**Pseudomonas aeruginosa Dienelactone hydrolase domain-containing protein (PA14_49330)**

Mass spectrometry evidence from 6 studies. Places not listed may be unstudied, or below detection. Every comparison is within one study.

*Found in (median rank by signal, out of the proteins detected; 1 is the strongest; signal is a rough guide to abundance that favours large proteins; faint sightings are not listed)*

  pellicle biofilm [rank 140 of 1800 (1 study)]
  cultured cells [rank 1200 of 2700 (5 studies, 790 to 1400)]

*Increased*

  6 h vs 1 h of growth, in Pseudomonas aeruginosa PA14 liquid cultures: 1.6x (n=4)

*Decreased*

  nutrient-replete growth vs 48 h nitrogen starvation, in Pseudomonas aeruginosa UCBPP-PA14 cells in MOPS minimal medium: 14x (n=4)